# Oryza sativa Uncharacterized protein (OsJ_10958)

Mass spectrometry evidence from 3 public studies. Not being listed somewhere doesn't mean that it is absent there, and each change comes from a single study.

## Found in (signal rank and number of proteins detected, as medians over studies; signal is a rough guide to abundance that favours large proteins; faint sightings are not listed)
- leaf  no. 2000 of 7700 (2 studies, 550 to 3400)
- cultured cells  no. 1000 of 1900 (1 study)
- seed  no. 2400 of 6000 (1 study)